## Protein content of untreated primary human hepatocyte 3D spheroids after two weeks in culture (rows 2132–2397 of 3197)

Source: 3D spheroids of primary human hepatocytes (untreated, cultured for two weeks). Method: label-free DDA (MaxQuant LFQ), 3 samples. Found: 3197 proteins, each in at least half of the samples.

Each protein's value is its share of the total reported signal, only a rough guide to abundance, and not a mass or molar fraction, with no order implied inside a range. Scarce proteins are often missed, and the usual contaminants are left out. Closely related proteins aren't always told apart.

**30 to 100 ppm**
* ABCF1 – ATP-binding cassette sub-family F member 1 [Q8NE71]
* ACOT8 – Acyl-coenzyme A thioesterase 8 [O14734]
* ADSL – Adenylosuccinate lyase [P30566]
* AIP – AH receptor-interacting protein [O00170]
* ALDH16A1 – Aldehyde dehydrogenase family 16 member A1 [Q8IZ83]
* AP1S1 – AP-1 complex subunit sigma-1A [P61966]
* AP3D1 – AP-3 complex subunit delta-1 [O14617]
* ARHGEF1 – Rho guanine nucleotide exchange factor 1 [Q92888]
* AS3MT – Arsenite methyltransferase [Q9HBK9]
* BOK – Bcl-2-related ovarian killer protein [Q9UMX3]
* BZW2 – eIF5-mimic protein 1 [Q9Y6E2]
* CAB39 – Calcium-binding protein 39 [Q9Y376]
* CAP2 – Adenylyl cyclase-associated protein 2 [P40123]
* CDC42BPB – Serine/threonine-protein kinase MRCK beta [Q9Y5S2]
* CENPE – Centromere-associated protein E [Q02224]
* CHMP5 – Charged multivesicular body protein 5 [Q9NZZ3]
* COMTD1 – Catechol O-methyltransferase domain-containing protein 1 [Q86VU5]
* COPS2 – COP9 signalosome complex subunit 2 [P61201]
* COPS6 – COP9 signalosome complex subunit 6 [Q7L5N1]
* COX6A1 – Cytochrome c oxidase subunit 6A1, mitochondrial [P12074]
* CRKL – Crk-like protein [P46109]
* CYP20A1 – Cytochrome P450 20A1 [Q6UW02]
* DGAT1 – Diacylglycerol O-acyltransferase 1 [O75907]
* DIAPH1 – Protein diaphanous homolog 1 [O60610]
* DNAJB9 – DnaJ homolog subfamily B member 9 [Q9UBS3]
* DNAJC25 – DnaJ homolog subfamily C member 25 [Q9H1X3]
* DNM1L – Dynamin-1-like protein [O00429]
* DSG2 – Desmoglein-2 [Q14126]
* DYNC1LI2 – Cytoplasmic dynein 1 light intermediate chain 2 [O43237]
* ECE1 – Endothelin-converting enzyme 1 [P42892]
* EFHD2 – EF-hand domain-containing protein D2 [Q96C19]
* EIF2A – Eukaryotic translation initiation factor 2A [Q9BY44]
* ELP1 – Elongator complex protein 1 [O95163]
* EPDR1 – Mammalian ependymin-related protein 1 [Q9UM22]
* F10 – Coagulation factor X [P00742]
* FAM185A – Protein FAM185A [Q8N0U4]
* FN3KRP – Ketosamine-3-kinase [Q9HA64]
* FXR2 – RNA-binding protein FXR2 [P51116]
* GFER – FAD-linked sulfhydryl oxidase ALR [P55789]
* GM2A – Ganglioside GM2 activator [P17900]
* GOLPH3 – Golgi phosphoprotein 3 [Q9H4A6]
* H1-10 – Histone H1.10 [Q92522]
* HPCAL1 – Hippocalcin-like protein 1 [P37235]
* IFT25 – Intraflagellar transport protein 25 homolog [Q9Y547]
* IL32 – Interleukin-32 [P24001]
* ITGA5 – Integrin alpha-5 [P08648]
* ITIH2 – Inter-alpha-trypsin inhibitor heavy chain H2 [P19823]
* LARP4 – La-related protein 4 [Q71RC2]
* LIN7A – Protein lin-7 homolog A [O14910]
* MEMO1 – Protein MEMO1 [Q9Y316]
* METAP1 – Methionine aminopeptidase 1 [P53582]
* MFN2 – Mitofusin-2 [O95140]
* MICOS13 – MICOS complex subunit MIC13 [Q5XKP0]
* MRI1 – Methylthioribose-1-phosphate isomerase [Q9BV20]
* MRPL4 – Large ribosomal subunit protein uL4m [Q9BYD3]
* MRPS31 – Small ribosomal subunit protein mS31 [Q92665]
* MT-ND5 – NADH-ubiquinone oxidoreductase chain 5 [P03915]
* MYLK – Myosin light chain kinase, smooth muscle [Q15746]
* NARS2 – Asparaginyl-tRNA synthetase [Q96I59]
* NT5DC1 – 5'-nucleotidase domain-containing protein 1 [Q5TFE4]
* NUBP1 – Cytosolic Fe-S cluster assembly factor NUBP1 [P53384]
* NUP210 – Nuclear pore membrane glycoprotein 210 [Q8TEM1]
* PARP4 – Protein mono-ADP-ribosyltransferase PARP4 [Q9UKK3]
* PDCD10 – Programmed cell death protein 10 [Q9BUL8]
* PFAS – Phosphoribosylformylglycinamidine synthase [O15067]
* PFDN2 – Prefoldin subunit 2 [Q9UHV9]
* PFN2 – Profilin-2 [P35080]
* POLR2H – DNA-directed RNA polymerases I, II, and III subunit RPABC3 [P52434]
* PPIL3 – Peptidyl-prolyl cis-trans isomerase-like 3 [Q9H2H8]
* PRMT5 – Protein arginine N-methyltransferase 5 [O14744]
* PSMB10 – Proteasome subunit beta type-10 [P40306]
* PSMD9 – 26S proteasome non-ATPase regulatory subunit 9 [O00233]
* PSPC1 – Paraspeckle component 1 [Q8WXF1]
* PYCR3 – Pyrroline-5-carboxylate reductase 3 [Q53H96]
* RANBP2 – E3 SUMO-protein ligase RanBP2 [P49792]
* RBM39 – RNA-binding protein 39 [Q14498]
* RNPS1 – RNA-binding protein with serine-rich domain 1 [Q15287]
* RRM2B – Ribonucleoside-diphosphate reductase subunit M2 B [Q7LG56]
* SCRIB – Protein scribble homolog [Q14160]
* SEC11C – Signal peptidase complex catalytic subunit SEC11C [Q9BY50]
* SF3A2 – Splicing factor 3A subunit 2 [Q15428]
* SLC25A16 – Solute carrier family 25 member 16 [P16260]
* SLC30A1 – Proton-coupled zinc antiporter SLC30A1 [Q9Y6M5]
* SNAP23 – Synaptosomal-associated protein 23 [O00161]
* SNAP29 – Synaptosomal-associated protein 29 [O95721]
* SNX1 – Sorting nexin-1 [Q13596]
* SON – Protein SON [P18583]
* SPG7 – Mitochondrial inner membrane m-AAA protease component paraplegin [Q9UQ90]
* SRSF10/SRSF12 – Serine/arginine-rich splicing factor 10 [O75494]
* STX4 – Syntaxin-4 [Q12846]
* TAP1 – Antigen peptide transporter 1 [Q03518]
* TM9SF1 – Transmembrane 9 superfamily member 1 [O15321]
* TOR1A – Torsin-1A [O14656]
* TTPA – Alpha-tocopherol transfer protein [P49638]
* UBA2 – SUMO-activating enzyme subunit 2 [Q9UBT2]
* UBD – Ubiquitin D [O15205]
* VTA1 – Vacuolar protein sorting-associated protein VTA1 homolog [Q9NP79]
* YARS2 – Tyrosine--tRNA ligase, mitochondrial [Q9Y2Z4]

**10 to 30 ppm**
* ABCB4 – Phosphatidylcholine translocator ABCB4 [P21439]
* ABCC2 – ATP-binding cassette sub-family C member 2 [Q92887]
* ABHD16A – Phosphatidylserine lipase ABHD16A [O95870]
* ADPRS – ADP-ribosylhydrolase ARH3 [Q9NX46]
* AGA – N(4)-(beta-N-acetylglucosaminyl)-L-asparaginase [P20933]
* AGPAT1 – 1-acyl-sn-glycerol-3-phosphate acyltransferase alpha [Q99943]
* AKAP1 – A-kinase anchor protein 1, mitochondrial [Q92667]
* AMPD2 – AMP deaminase 2 [Q01433]
* ARL6IP4 – ADP-ribosylation factor-like protein 6-interacting protein 4 [Q66PJ3]
* ARMC1 – Armadillo repeat-containing protein 1 [Q9NVT9]
* ATG3 – Ubiquitin-like-conjugating enzyme ATG3 [Q9NT62]
* ATL2 – Atlastin-2 [Q8NHH9]
* ATP6V0A1 – V-type proton ATPase 116 kDa subunit a 1 [Q93050]
* ATP6V0D1 – V-type proton ATPase subunit d 1 [P61421]
* BAG2 – BAG family molecular chaperone regulator 2 [O95816]
* BAG6 – Large proline-rich protein BAG6 [P46379]
* BRCC3 – Lys-63-specific deubiquitinase BRCC36 [P46736]
* CA5A – Carbonic anhydrase 5A, mitochondrial [P35218]
* CCDC22 – Coiled-coil domain-containing protein 22 [O60826]
* CCDC90B – Coiled-coil domain-containing protein 90B, mitochondrial [Q9GZT6]
* CD47 – Leukocyte surface antigen CD47 [Q08722]
* CDC5L – Cell division cycle 5-like protein [Q99459]
* CDS2 – Phosphatidate cytidylyltransferase 2 [O95674]
* CFI – Complement factor I [P05156]
* CLDN1 – Claudin-1 [O95832]
* CLIP1 – CAP-Gly domain-containing linker protein 1 [P30622]
* CLMN – Calmin [Q96JQ2]
* CLTA – Clathrin light chain A [P09496]
* COBLL1 – Cordon-bleu protein-like 1 [Q53SF7]
* COG3 – Conserved oligomeric Golgi complex subunit 3 [Q96JB2]
* COPS3 – COP9 signalosome complex subunit 3 [Q9UNS2]
* COPS4 – COP9 signalosome complex subunit 4 [Q9BT78]
* COX7A2L – Cytochrome c oxidase subunit 7A2-like, mitochondrial [O14548]
* CPSF6 – Cleavage and polyadenylation specificity factor subunit 6 [Q16630]
* CYP2A7 – Cytochrome P450 2A7 [P20853]
* DCAKD – Dephospho-CoA kinase domain-containing protein [Q8WVC6]
* DDC – Aromatic-L-amino-acid decarboxylase [P20711]
* DEK – Protein DEK [P35659]
* DHFR – Dihydrofolate reductase [P00374]
* DLG1 – Disks large homolog 1 [Q12959]
* DMAC2L – ATP synthase subunit s, mitochondrial [Q99766]
* DTX3L – E3 ubiquitin-protein ligase DTX3L [Q8TDB6]
* DYNC1LI1 – Cytoplasmic dynein 1 light intermediate chain 1 [Q9Y6G9]
* DYSF – Dysferlin [O75923]
* EGFR – Epidermal growth factor receptor [P00533]
* EIF3M – Eukaryotic translation initiation factor 3 subunit M [Q7L2H7]
* EIF4E2 – Eukaryotic translation initiation factor 4E type 2 [O60573]
* EMD – Emerin [P50402]
* ENSA – Alpha-endosulfine [O43768]
* EPN1 – Epsin-1 [Q9Y6I3]
* EPS8 – Epidermal growth factor receptor kinase substrate 8 [Q12929]
* ERGIC2 – Endoplasmic reticulum-Golgi intermediate compartment protein 2 [Q96RQ1]
* FAM98A – Protein FAM98A [Q8NCA5]
* FERMT3 – Fermitin family homolog 3 [Q86UX7]
* G6PD – Glucose-6-phosphate 1-dehydrogenase [P11413]
* GMDS – GDP-mannose 4,6 dehydratase [O60547]
* GMPS – GMP synthase [glutamine-hydrolyzing] [P49915]
* GNA13 – Guanine nucleotide-binding protein subunit alpha-13 [Q14344]
* GPR89B/GPR89A – Golgi pH regulator B [P0CG08]
* GRB2 – Growth factor receptor-bound protein 2 [P62993]
* GSN – Gelsolin [P06396]
* GUK1 – Guanylate kinase [Q16774]
* GYG2 – Glycogenin-2 [O15488]
* HDGFL2 – Hepatoma-derived growth factor-related protein 2 [Q7Z4V5]
* HPR – Haptoglobin-related protein [P00739]
* IL18 – Interleukin-18 [Q14116]
* INSR – Insulin receptor [P06213]
* ITPA – Inosine triphosphate pyrophosphatase [Q9BY32]
* IYD – Iodotyrosine deiodinase 1 [Q6PHW0]
* KLC4 – Kinesin light chain 4 [Q9NSK0]
* LETMD1 – LETM1 domain-containing protein 1 [Q6P1Q0]
* LSM8 – U6 snRNA-associated Sm-like protein LSm8 [O95777]
* MCAT – Malonyl-CoA-acyl carrier protein transacylase, mitochondrial [Q8IVS2]
* MCTS1 – Malignant T-cell-amplified sequence 1 [Q9ULC4]
* MIEN1 – Migration and invasion enhancer 1 [Q9BRT3]
* MPP1 – 55 kDa erythrocyte membrane protein [Q00013]
* MRPL15 – Large ribosomal subunit protein uL15m [Q9P015]
* MRPL2 – Large ribosomal subunit protein uL2m [Q5T653]
* MRPL24 – Large ribosomal subunit protein uL24m [Q96A35]
* MRPL37 – Large ribosomal subunit protein mL37 [Q9BZE1]
* MRPL39 – Large ribosomal subunit protein mL39 [Q9NYK5]
* MRPL48 – Large ribosomal subunit protein mL48 [Q96GC5]
* MRPS14 – Small ribosomal subunit protein uS14m [O60783]
* MRPS23 – Small ribosomal subunit protein mS23 [Q9Y3D9]
* NAPG – Gamma-soluble NSF attachment protein [Q99747]
* NEDD4 – E3 ubiquitin-protein ligase NEDD4 [P46934]
* NEK9 – Serine/threonine-protein kinase Nek9 [Q8TD19]
* NFIC – Nuclear factor 1 C-type [P08651]
* NSUN2 – RNA cytosine C(5)-methyltransferase NSUN2 [Q08J23]
* NSUN6 – tRNA (cytosine(72)-C(5))-methyltransferase NSUN6 [Q8TEA1]
* NT5E – 5'-nucleotidase [P21589]
* NUP205 – Nuclear pore complex protein Nup205 [Q92621]
* NUP62 – Nuclear pore glycoprotein p62 [P37198]
* P3H1 – Prolyl 3-hydroxylase 1 [Q32P28]
* PAFAH2 – Platelet-activating factor acetylhydrolase 2, cytoplasmic [Q99487]
* PAIP1 – Polyadenylate-binding protein-interacting protein 1 [Q9H074]
* PAXX – Protein PAXX [Q9BUH6]
* PCNA – Proliferating cell nuclear antigen [P12004]
* PDXP – Chronophin [Q96GD0]
* PFKFB1 – 6-phosphofructo-2-kinase/fructose-2,6-bisphosphatase 1 [P16118]
* PIN1 – Peptidyl-prolyl cis-trans isomerase NIMA-interacting 1 [Q13526]
* PITHD1 – PITH domain-containing protein 1 [Q9GZP4]
* PLOD1 – Procollagen-lysine,2-oxoglutarate 5-dioxygenase 1 [Q02809]
* PLXNB2 – Plexin-B2 [O15031]
* PNKD – Probable thioesterase PNKD [Q8N490]
* PPOX – Protoporphyrinogen oxidase [P50336]
* PPP2R2A – Serine/threonine-protein phosphatase 2A 55 kDa regulatory subunit B alpha isoform [P63151]
* PPP3CA/PPP3CB – Protein phosphatase 3 catalytic subunit alpha [Q08209]
* PRCP – Lysosomal Pro-X carboxypeptidase [P42785]
* PRKAB2 – 5'-AMP-activated protein kinase subunit beta-2 [O43741]
* PRPF6 – Pre-mRNA-processing factor 6 [O94906]
* PRPS1/PRPS1L1 – Ribose-phosphate pyrophosphokinase 1 [P60891]
* PRPSAP2 – Phosphoribosyl pyrophosphate synthase-associated protein 2 [O60256]
* PSMB9 – Proteasome subunit beta type-9 [P28065]
* PTER – N-acetyltaurine hydrolase [Q96BW5]
* PTPRF – Receptor-type tyrosine-protein phosphatase F [P10586]
* QKI – KH domain-containing RNA-binding protein QKI [Q96PU8]
* RAB5A – Ras-related protein Rab-5A [P20339]
* RAD23A – UV excision repair protein RAD23 homolog A [P54725]
* RAPH1 – Ras-associated and pleckstrin homology domains-containing protein 1 [Q70E73]
* RDH14 – Retinol dehydrogenase 14 [Q9HBH5]
* RETREG3 – Reticulophagy regulator 3 [Q86VR2]
* REXO2 – Oligoribonuclease, mitochondrial [Q9Y3B8]
* RPRD1B – Regulation of nuclear pre-mRNA domain-containing protein 1B [Q9NQG5]
* SCAMP3 – Secretory carrier-associated membrane protein 3 [O14828]
* SCO2 – Protein SCO2 homolog, mitochondrial [O43819]
* SDC4 – Syndecan-4 [P31431]
* SEC24B – Protein transport protein Sec24B [O95487]
* SEH1L – Nucleoporin SEH1 [Q96EE3]
* SELENOF – Selenoprotein F [O60613]
* SEPTIN10 – Septin-10 [Q9P0V9]
* SH2D4A – SH2 domain-containing protein 4A [Q9H788]
* SIAE – Sialate O-acetylesterase [Q9HAT2]
* SKIC2 – Superkiller complex protein 2 [Q15477]
* SKIC3 – Superkiller complex protein 3 [Q6PGP7]
* SKIC8 – Superkiller complex protein 8 [Q9GZS3]
* SLC22A1 – Solute carrier family 22 member 1 [O15245]
* SLC39A11 – Zinc transporter ZIP11 [Q8N1S5]
* SMS – Spermine synthase [P52788]
* SNRPG/SNRPGP15 – Small nuclear ribonucleoprotein G [P62308]
* SPAG9 – C-Jun-amino-terminal kinase-interacting protein 4 [O60271]
* SPTBN2 – Spectrin beta chain, non-erythrocytic 2 [O15020]
* SRI – Sorcin [P30626]
* SRRM1 – Serine/arginine repetitive matrix protein 1 [Q8IYB3]
* SRRM2 – Serine/arginine repetitive matrix protein 2 [Q9UQ35]
* SRSF5 – Serine/arginine-rich splicing factor 5 [Q13243]
* SRXN1 – Sulfiredoxin-1 [Q9BYN0]
* SSH3 – Protein phosphatase Slingshot homolog 3 [Q8TE77]
* STAM2 – Signal transducing adapter molecule 2 [O75886]
* STAT6 – Signal transducer and activator of transcription 6 [P42226]
* STX5 – Syntaxin-5 [Q13190]
* TCIRG1 – V-type proton ATPase 116 kDa subunit a 3 [Q13488]
* THBS4/COMP – Thrombospondin-4 [P35443]
* TIMM10 – Mitochondrial import inner membrane translocase subunit Tim10 [P62072]
* TMX4 – Thioredoxin-related transmembrane protein 4 [Q9H1E5]
* TNS3 – Tensin-3 [Q68CZ2]
* TRIP6 – Thyroid receptor-interacting protein 6 [Q15654]
* TRMT112 – Multifunctional methyltransferase subunit TRM112-like protein [Q9UI30]
* UBA5 – Ubiquitin-like modifier-activating enzyme 5 [Q9GZZ9]
* UBAP2L – Ubiquitin-associated protein 2-like [Q14157]
* UBE2J1 – Ubiquitin-conjugating enzyme E2 J1 [Q9Y385]
* UBE2L6 – Ubiquitin/ISG15-conjugating enzyme E2 L6 [O14933]
* UFSP2 – Ufm1-specific protease 2 [Q9NUQ7]
* UNC45A – Protein unc-45 homolog A [Q9H3U1]
* VPS26B – Vacuolar protein sorting-associated protein 26B [Q4G0F5]
* WARS2 – Tryptophan--tRNA ligase, mitochondrial [Q9UGM6]
* WDR44 – WD repeat-containing protein 44 [Q5JSH3]
* YIPF3 – Protein YIPF3 [Q9GZM5]